# Jacalin-related lectin 32 (JAL32) in Arabidopsis thaliana

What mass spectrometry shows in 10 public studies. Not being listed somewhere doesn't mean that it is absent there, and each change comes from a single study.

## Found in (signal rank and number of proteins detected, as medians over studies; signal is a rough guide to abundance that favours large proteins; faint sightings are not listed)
seedling  #2500 of 5400 (2 studies, 2200 to 2800)
root  #2600 of 5700 (6 studies, 2000 to 4100)

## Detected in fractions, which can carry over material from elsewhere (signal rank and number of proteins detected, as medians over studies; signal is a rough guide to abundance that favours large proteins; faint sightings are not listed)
root, plasma membrane  #1400 of 4800 (1 study)

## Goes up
nitrogen starvation vs control with nitrogen, in Arabidopsis thaliana Col-0 plants: 3x (n=4)
carbon starvation vs control with carbon, in atg5 knockout, in Arabidopsis thaliana plants: 1.6x (n=4)
nitrogen starvation vs control with nitrogen, in atg5 knockout, in Arabidopsis thaliana plants: 2x (n=4)
nitrogen starvation vs control with nitrogen, in atg7 knockout, in Arabidopsis thaliana plants: 3.5x (n=4); this study has 2 more such comparisons